RHD1 – Beta-mannosyltransferase 2, Candida albicans

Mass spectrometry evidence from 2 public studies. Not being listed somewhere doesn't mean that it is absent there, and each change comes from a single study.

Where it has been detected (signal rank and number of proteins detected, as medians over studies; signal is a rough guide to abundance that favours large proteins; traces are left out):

cultured cells  no. 2100 of 3800 (2 studies, 2000 to 2300)

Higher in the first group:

Candida albicans cells | gid5 deletion vs wild type | 1.5x (n=3)

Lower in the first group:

Candida albicans SC5314 cells | YNB-NAG vs YNB minimal medium | 3.4x (n=4)
Candida albicans SC5314 cells | Spider medium vs YNB minimal medium | 4.2x (n=4)